Hsp70-binding protein 1 (Hspbp1), Mesocricetus auratus [A0A1U7QQX8]

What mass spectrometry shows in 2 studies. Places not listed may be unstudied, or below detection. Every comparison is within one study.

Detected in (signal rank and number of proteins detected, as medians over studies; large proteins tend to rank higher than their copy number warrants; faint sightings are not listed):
* BHK-21 cells [rank 2800 of 7000 (1 study)]
* inferior colliculus [rank 2700 of 5000 (1 study)]

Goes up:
* 4 °C cold exposure vs 37 °C, in hamster BHK-21 fibroblast cells: 1.4× (n=4)